# Arabidopsis thaliana PER13, Peroxidase 13 [O49293]

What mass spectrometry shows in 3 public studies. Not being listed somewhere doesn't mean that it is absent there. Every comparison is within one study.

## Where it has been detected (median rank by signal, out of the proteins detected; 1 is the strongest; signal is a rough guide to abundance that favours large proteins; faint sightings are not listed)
  dry seed — rank 1500 of 2800 (1 study)
  seed — rank 3900 of 7800 (1 study)

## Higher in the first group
  Cvi-0 vs Col-0, imbibed seeds, monosomal fraction, in seeds of Arabidopsis thaliana accession Cvi-0 vs seeds of Arabidopsis thaliana accession Col-0: 4.7x (n=3)
  Cvi-0 vs Col-0, imbibed seeds, polysomal fraction, in seeds of Arabidopsis thaliana accession Cvi-0 vs seeds of Arabidopsis thaliana accession Col-0: 3.7x (n=3)

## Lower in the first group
  imbibed (48 h) vs after-ripened seeds, monosomal fraction, in seeds of Arabidopsis thaliana accession Col-0: 4.5x (n=3)